## NP_001072131.1, protein DJ-1, Sus scrofa

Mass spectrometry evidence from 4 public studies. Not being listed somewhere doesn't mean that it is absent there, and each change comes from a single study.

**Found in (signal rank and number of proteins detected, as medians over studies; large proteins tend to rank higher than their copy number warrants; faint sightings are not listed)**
skeletal muscle — rank 120 of 1800 (2 studies, 120 to 130)
triceps brachii muscle — rank 93 of 950 (1 study)
biceps femoris muscle — rank 100 of 910 (1 study)
skeletal muscle (thigh) — rank 150 of 1700 (1 study)
skeletal muscle (upper arm) — rank 150 of 1600 (1 study)
muscle satellite cells — rank 200 of 2700 (1 study)
heart — rank 180 of 1300 (2 studies, 160 to 200)
maxillary alveolar bone — rank 170 of 430 (1 study)
mandibular alveolar bone — rank 210 of 400 (1 study)